## Os07g0195100 protein (Os07g0195100), Oryza sativa

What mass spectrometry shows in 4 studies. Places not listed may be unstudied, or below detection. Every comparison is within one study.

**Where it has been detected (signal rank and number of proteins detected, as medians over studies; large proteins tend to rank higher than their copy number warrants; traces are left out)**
leaf — #3200 of 6800 (2 studies, 1200 to 5200)
seedling — #2600 of 4200 (1 study)

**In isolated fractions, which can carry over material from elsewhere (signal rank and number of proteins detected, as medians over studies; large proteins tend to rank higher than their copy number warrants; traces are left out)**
shoot, extracellular vesicles — #940 of 3900 (1 study)